Hypocretin neuropeptide precursor (Hcrt), Mus musculus

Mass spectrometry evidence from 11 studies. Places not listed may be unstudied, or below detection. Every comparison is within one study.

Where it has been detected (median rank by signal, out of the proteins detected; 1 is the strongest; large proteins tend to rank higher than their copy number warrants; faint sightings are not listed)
- cerebrospinal fluid	no. 130 of 1100 (7 studies, 55 to 520)
- hypothalamus	no. 2800 of 6200 (4 studies, 49 to 3600)

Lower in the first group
- A30P alpha-synuclein transgenic vs wild type, at 18 months of age — cerebrospinal fluid of mice — 2.4-fold (n=6)
- 18 months vs 3 months of age, A30P transgenic — cerebrospinal fluid of mice — 2.7-fold (n=6)